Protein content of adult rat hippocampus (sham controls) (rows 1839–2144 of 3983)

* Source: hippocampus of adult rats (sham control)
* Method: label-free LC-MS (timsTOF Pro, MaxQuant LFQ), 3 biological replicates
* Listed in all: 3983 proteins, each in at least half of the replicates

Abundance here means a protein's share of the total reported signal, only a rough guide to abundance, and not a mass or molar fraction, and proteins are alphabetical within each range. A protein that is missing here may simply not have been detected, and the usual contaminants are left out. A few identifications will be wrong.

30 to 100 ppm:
* Abca2, ATP binding cassette subfamily A member 2
* Abca8a, ATP-binding cassette, subfamily A (ABC1), member 8a
* Acot13, Acyl-CoA thioesterase 13
* Acot2, Acyl-CoA thioesterase 2
* Acsl1, Long-chain-fatty-acid--CoA ligase
* Adissp, Adipose-secreted signaling protein
* Adprh, ADP-ribosylhydrolase ARH1
* Adprs, ADP-ribosylhydrolase like 2
* Adrm1, Adhesion regulating molecule 1
* Afg2a, Spermatogenesis associated 5
* Agfg1, Arf-GAP domain and FG repeat-containing protein 1
* Agpat4, 1-acylglycerol-3-phosphate O-acyltransferase 4 (Lysophosphatidic acid acyltransferase, delta), isoform CRA_a
* Aip, Aryl-hydrocarbon receptor-interacting protein
* Aldh18a1, Delta-1-pyrroline-5-carboxylate synthase
* Ank1, Ankyrin 1
* Ankfy1, Ankyrin repeat and FYVE domain containing 1
* Anxa4, Annexin
* Aplp1, Amyloid beta precursor like protein 1
* Arhgap21, Rho GTPase activating protein 21
* Arhgap39, Rho GTPase activating protein 39
* Arl15, ADP-ribosylation factor like GTPase 15
* Asap1, ArfGAP with SH3 domain, ankyrin repeat and PH domain 1
* Asmtl, Acetylserotonin O-methyltransferase-like
* Asns, Asparagine synthetase [glutamine-hydrolyzing]
* Atad1, ATPase family, AAA domain containing 1
* Atcay, Caytaxin
* Bckdha, 2-oxoisovalerate dehydrogenase subunit alpha
* Bckdhb, Branched chain keto acid dehydrogenase E1, beta polypeptide
* Begain, Brain-enriched guanylate kinase-associated, isoform CRA_c
* Calcoco1, Calcium binding and coiled coil domain 1
* Ccar2, Cell cycle and apoptosis regulator 2
* Ccdc22, Coiled-coil domain-containing protein 22
* Ccdc6, Coiled-coil domain containing 6
* Ccsap, Centriole, cilia and spindle-associated protein
* Cd38, ADP-ribosyl cyclase/cyclic ADP-ribose hydrolase 1
* Cdw92, Choline transporter-like protein
* Ciapin1, Anamorsin
* Ckm, creatine kinase
* Clpp, ATP-dependent Clp protease proteolytic subunit
* Cnpy2, Canopy FGF signaling regulator 2
* Cntfr, Ciliary neurotrophic factor receptor
* Coasy, Coenzyme A synthase
* Crp, Pentraxin family member
* Cyp46a1, Cyp46a1 protein
* Czib, CXXC motif containing zinc binding protein
* D2hgdh, D2hgdh protein
* Dazap1, DAZ associated protein 1
* Dbt, Dihydrolipoamide acetyltransferase component of pyruvate dehydrogenase complex
* Decr1, 2,4-dienoyl-CoA reductase 1
* Dgkh, Diacylglycerol kinase
* Dgki, Diacylglycerol kinase iota
* Dip2b, Disco-interacting protein 2 homolog B
* Dlgap2, DLG associated protein 2
* Dnajb2, DnaJ heat shock protein family (Hsp40) member B2
* Dnajb4, DnaJ heat shock protein family (Hsp40) member B4
* Dnajc13, DnaJ heat shock protein family (Hsp40) member C13
* Dpp10, DPPY splice variant d
* Dynlt3, Dynein light chain Tctex-type 3
* Ecpas, Ecm29 proteasome adaptor and scaffold
* Efr3b, EFR3 homolog B
* Eftud2, 116 kDa U5 small nuclear ribonucleoprotein component
* EIF3E, Eukaryotic translation initiation factor 3 subunit E
* Eif4g2, Eukaryotic translation initiation factor 4, gamma 2
* Eif6, Eukaryotic translation initiation factor 6
* Elfn2, Extracellular leucine-rich repeat and fibronectin type III domain containing 2
* ENSRNOG00000063148, Ig-like domain-containing protein
* Ergic1, Endoplasmic reticulum-Golgi intermediate compartment protein
* Erlin2, Erlin-2
* Etf1, Eukaryotic peptide chain release factor subunit 1
* Exoc1, Exocyst complex component 1
* Exoc3, Exocyst complex component 3
* Exoc5, Exocyst complex component 5
* Fahd1, Fumarylacetoacetate hydrolase domain containing 1
* Faim2, Protein lifeguard 2-like
* Fam169a, Family with sequence similarity 169, member A
* Farsb, Phenylalanine--tRNA ligase beta subunit
* Farsla, Phenylalanine--tRNA ligase alpha subunit
* Fbxo41, F-box protein 41
* Fhit, Bis(5-adenosyl)-triphosphatase
* Flii, Flightless I homolog (Drosophila)
* Frrs1l, DOMON domain-containing protein FRRS1L
* Fyn, Tyrosine-protein kinase Fyn
* Gabbr1, Gamma-aminobutyric acid (GABA) B receptor 1
* Gabrg2, Gamma-aminobutyric acid receptor subunit gamma-2
* Gapvd1, GTPase activating protein and VPS9 domains 1
* Gk, Glycerol kinase
* Glg1, Golgi apparatus protein 1
* Gmppb_predicted, mannose-1-phosphate guanylyltransferase
* Gnb4, Guanine nucleotide-binding protein subunit beta-4
* Gng4, Guanine nucleotide-binding protein subunit gamma
* Gnl1, G protein nucleolar 1
* Gpr37l1, G protein-coupled receptor 37-like 1, isoform CRA_a
* Grhpr, Grhpr protein
* Gria3, Glutamate receptor
* Gsta6, Glutathione S-transferase A6
* Gstk1, Glutathione S-transferase kappa
* Gyg1, Glycogenin-1
* Hcn1, Potassium/sodium hyperpolarization-activated cyclic nucleotide-gated channel 1
* Hdac6, Histone deacetylase 6
* Hip1r, Hip1r protein
* Hook3, Hook microtubule-tethering protein 3
* Hsbp1, Heat shock factor binding protein 1, isoform CRA_b
* Hsd17b12, Hydroxysteroid (17-beta) dehydrogenase 12
* Hycc2, Family with sequence similarity 126, member B
* Iah1, Isoamyl acetate-hydrolyzing esterase 1 homolog
* Ide, Insulin degrading enzyme
* Igh-6, Igh-6 protein
* Impdh2, Inosine-5'-monophosphate dehydrogenase 2
* Iqsec3, IQ motif and Sec7 domain ArfGEF 3
* Isoc2a, RCG22622
* Jam3, Junctional adhesion molecule 3
* Kalrn, non-specific serine/threonine protein kinase
* Kcnd2, Potassium voltage-gated channel subfamily D member 2
* Kcnma1, Calcium-activated potassium channel subunit alpha-1
* Kctd16, Potassium channel tetramerization domain containing 16
* Kctd4, Potassium channel tetramerization domain containing 4
* Kpna4, Importin subunit alpha
* Ksr1, non-specific serine/threonine protein kinase
* Lamb2, Laminin subunit beta 2
* Lcp1, Lymphocyte cytosolic protein 1
* LOC100910017, Large ribosomal subunit protein eL31
* LOC100912027, Large ribosomal subunit protein eL27
* LOC108349606, 60S ribosomal protein L7a
* LOC301113, Similar to solute carrier family 25 (Mitochondrial carrier
* Lrrc4b, Leucine-rich repeat-containing protein 4B
* Lrrc59, Leucine rich repeat containing 59
* Luc7l3, LUC7-like 3 pre-mRNA splicing factor
* Lyplal1, palmitoyl-protein hydrolase
* Lztfl1, Leucine zipper transcription factor-like protein 1
* Magi2, Membrane associated guanylate kinase, WW and PDZ domain containing 2
* Manf, Mesencephalic astrocyte-derived neurotrophic factor
* Mblac2, Metallo-beta-lactamase domain containing 2
* Mcts1, Malignant T-cell-amplified sequence
* Metap2, Methionine aminopeptidase 2
* Mettl7a, Methyltransferase like 7A
* Mras, Muscle RAS oncogene homolog
* Msn, Moesin, isoform CRA_a
* Mtmr2_predicted, Phosphatidylinositol-3,5-bisphosphate 3-phosphatase
* Mtx3, Metaxin
* NADH1, NADH-ubiquinone oxidoreductase chain 1
* Nectin1, Nectin cell adhesion molecule 1
* Nf1, Neurofibromin 1
* Nmral1, NmrA like redox sensor 1
* Nploc4, Nuclear protein localization 4 homolog (S. cerevisiae), isoform CRA_b
* Ntrk2, BDNF/NT-3 growth factors receptor
* Nudt21, Cleavage and polyadenylation specificity factor subunit 5
* P01836, Ig kappa chain C region, A allele
* P08932, T-kininogen 2
* Palm3, Paralemmin 3
* Pank4, 4-phosphopantetheine phosphatase
* Pcsk2, Neuroendocrine convertase 2
* Pfdn1, Prefoldin subunit 1
* Pfdn6, Prefoldin subunit 6
* Phex, Phosphate regulating endopeptidase homolog, X-linked
* Pip4k2c, Phosphatidylinositol 5-phosphate 4-kinase type-2 gamma
* Pitrm1, Pitrilysin metalloproteinase 1
* Plcd1, Phosphoinositide phospholipase C
* Plch2, Phosphoinositide phospholipase C
* Pnma2, PNMA family member 2
* Ppap2b, Phosphatidic acid phosphatase type 2B, isoform CRA_a
* Ppif, Peptidyl-prolyl cis-trans isomerase
* Ppm1f, Protein phosphatase 1F (PP2C domain containing)
* Ppp1r14a, Protein phosphatase 1 regulatory subunit 14A
* Ppp1r21, Protein phosphatase 1 regulatory subunit 21
* Prmt5, Protein arginine N-methyltransferase 5
* Prrt3, Proline-rich transmembrane protein 3
* Psmd8, 26S proteasome non-ATPase regulatory subunit 8
* Psph, phosphoserine phosphatase
* Ptbp1, Polypyrimidine tract binding protein 1, isoform CRA_b
* Ptpra, Receptor-type tyrosine-protein phosphatase alpha
* Ptprn2, Protein tyrosine phosphatase, receptor type, N polypeptide 2, isoform CRA_a
* Qars1, glutamine--tRNA ligase
* Rab23, RAB23, member RAS oncogene family
* Rab3gap1, Rab3 GTPase-activating protein catalytic subunit
* Rap2a, Ras-related protein Rap-2
* Rapgef4, Rap guanine nucleotide exchange factor 4
* Rbbp4, RCG30896
* rCG_20208, Peroxisomal biogenesis factor 19
* rCG_20683, maleylacetoacetate isomerase
* rCG_21456, RCG21456, isoform CRA_a
* rCG_21849, Serine/threonine-protein phosphatase
* rCG_24279, Large ribosomal subunit protein eL33
* rCG_25918, RCG25918, isoform CRA_b
* rCG_26856, RCG26856, isoform CRA_c
* rCG_27738, RCG27738, isoform CRA_c
* rCG_29682, RCG29682, isoform CRA_a
* rCG_29815, Protein C10
* rCG_33740, Kinesin-like protein
* rCG_37553, Small ribosomal subunit protein eS28
* rCG_38440, 40S ribosomal protein S21
* rCG_39658, Small ribosomal subunit protein uS15
* rCG_44462, Small ribosomal subunit protein uS12
* rCG_46541, Acyl-CoA-binding domain-containing protein 6
* rCG_51330, RCG51330, isoform CRA_b
* rCG_51565, 60S ribosomal protein L13
* rCG_56083, RCG56083, isoform CRA_c
* rCG_57402, Costars family protein ABRACL
* rCG_62519, Farnesyl pyrophosphate synthase
* rCG_62692, 40S ribosomal protein S27
* Rdh11, Retinol dehydrogenase 11
* Rdh14, Retinol dehydrogenase 14
* RGD1305692, Similar to RIKEN cDNA 1110005A23, isoform CRA_b
* RGD1305915, Similar to RIKEN cDNA 2810037C14, isoform CRA_a
* RGD1306556, RIKEN cDNA 2900026A02 gene
* RGD1307304_predicted, Similar to 3222401M22Rik protein (Predicted), isoform CRA_b
* RGD1560544_predicted, Vacuolar protein sorting-associated protein 51 homolog
* RGD1561474_predicted, Oxysterol-binding protein
* RGD1562313_predicted, Similar to RIKEN cDNA C130096D04 gene (Predicted)
* RGD1563422_predicted, Mitochondrial pyruvate carrier
* RGD1566242_predicted, CDGSH iron-sulfur domain-containing protein 2
* Rnmt, mRNA cap guanine-N7 methyltransferase
* Robo2, Roundabout guidance receptor 2
* Rpl18, Ribosomal protein L18
* Rpl4, Large ribosomal subunit protein uL4
* Rragc, Ras-related GTP-binding protein
* Rrbp1, Ribosome binding protein 1
* S100a1, Protein S100-A1
* Sacs, Sacsin molecular chaperone
* Scrn3, Secernin 3, isoform CRA_a
* Sdf2_predicted, Stromal cell derived factor 2 (Predicted), isoform CRA_a
* Sema7a, Semaphorin 7A (John Milton Hagen blood group)
* Serpina3c, RCG20603
* Sf3a1, Splicing factor 3a, subunit 1
* Sfrs5, Splicing factor, arginine/serine-rich 5, isoform CRA_b
* Sh3kbp1, SH3 domain-containing kinase-binding protein 1
* Slc16a1, Solute carrier family 16 member 1
* Slc6a7, Transporter
* Slc7a14, Solute carrier family 7, member 14
* Smarcc2, SWI/SNF related, matrix associated, actin dependent regulator of chromatin, subfamily c, member 2
* Snrnp200, U5 small nuclear ribonucleoprotein 200 kDa helicase
* Snrnp70, U1 small nuclear ribonucleoprotein 70 kDa
* Snrpb, Small nuclear ribonucleoprotein-associated protein
* Snta1, Snta1 protein
* Snx6, Sorting nexin
* Spg20, Spastic paraplegia 20, spartin (Troyer syndrome) homolog (Human), isoform CRA_a
* Spryd4, SPRY domain-containing protein 4
* Spta1, Spectrin, alpha, erythrocytic 1
* Srm, Spermidine synthase
* Srrm2, Serine/arginine repetitive matrix 2
* Statip1, Elongator complex protein 2
* Stxbp6, Syntaxin binding protein 6
* Syt12, Synaptotagmin XII
* Tacc2, Transforming, acidic coiled-coil containing protein 2
* Tagln2, Transgelin
* Taok1, TAO kinase 1, isoform CRA_a
* Tbc1d24, TBC1 domain family member 24
* Tcerg1, Transcription elongation regulator 1
* Thrap3, Thyroid hormone receptor-associated protein 3
* Timm44, Mitochondrial import inner membrane translocase subunit TIM44
* Timm50, Mitochondrial import inner membrane translocase subunit TIM50
* Timm8b, Mitochondrial import inner membrane translocase subunit Tim8 B
* Tmed7, Transmembrane emp24 domain-containing protein 7
* Tmem65, RCG59713
* Tmx1, Thioredoxin domain containing 1
* Tmx4, Thioredoxin-related transmembrane protein 4
* Tnik, TRAF2 and NCK interacting kinase
* Tomm20, Mitochondrial import receptor subunit TOM20 homolog
* Tpp1, Tripeptidyl peptidase I, isoform CRA_b
* Trappc6b, Trafficking protein particle complex subunit 6B
* TSFM, Elongation factor Ts, mitochondrial
* Tsg101, Tumor susceptibility gene 101
* Ttc1, Tetratricopeptide repeat domain 1
* Txnrd2, thioredoxin-disulfide reductase
* Ube1dc1, Ubiquitin-like modifier-activating enzyme 5
* Ube2h, Ubiquitin-conjugating enzyme E2H
* Ubr4, Ubiquitin protein ligase E3 component n-recognin 4
* Vps13c, Vacuolar protein sorting 13 homolog C
* Vps50, VPS50 subunit of EARP/GARPII complex
* Wasf3, Wiskott-Aldrich syndrome protein family member
* Wdfy1, WD repeat and FYVE domain containing 1
* Zwint, ZW10 interactor, isoform CRA_a
* Zyx, Zyxin
* Zzef1, Zinc finger ZZ-type and EF-hand domain containing 1

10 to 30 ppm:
* Adpgk, ADP-dependent glucokinase
* Bphl, Biphenyl hydrolase-like (Serine hydrolase)
* Brinp1, BMP/retinoic acid inducible neural specific 1
* Cope_predicted, Coatomer subunit epsilon
* Dhx15, RNA helicase
* Fdxr, NADPH:adrenodoxin oxidoreductase, mitochondrial
* Fgf12, Fibroblast growth factor
* Igfn1, Immunoglobulin-like and fibronectin type III domain containing 1
* Irf2bp2, Interferon regulatory factor 2 binding protein 2
* Isoc1, Isochorismatase domain containing 1
* LOC500282, Similar to ADP-ribosylation factor-like 10C, isoform CRA_a
* Map2k6, Mitogen-activated protein kinase kinase 6, isoform CRA_a
* Map7d1, MAP7 domain containing 1
* Mlf2, Myeloid leukemia factor 2
* Mtor, Serine/threonine-protein kinase mTOR
* Mybbp1a, MYB binding protein 1a
* Myg1, MYG1 exonuclease
* Myh11, Myosin heavy chain 11
* Nampt, Nicotinamide phosphoribosyltransferase
* Nmt2, Glycylpeptide N-tetradecanoyltransferase
* Ociad1, OCIA domain-containing protein 1
* Pddc1_predicted, Parkinson disease 7 domain containing 1 (Predicted), isoform CRA_b
* Ppp6r2, Protein phosphatase 6, regulatory subunit 2
* Rbbp9, Retinoblastoma binding protein 9, isoform CRA_a
* RGD1307736, Malectin
* Rnf214, Ring finger protein 214
* Sf1, Splicing factor 1
* Sf3b1, Splicing factor 3b, subunit 1
* Shisa7, Shisa family member 7
* Sipa1l3, Signal-induced proliferation-associated 1 like 3
* Susd2, Sushi domain containing 2
* Sypl, Synaptophysin-like protein, isoform CRA_b
* Tmem35, Transmembrane protein 35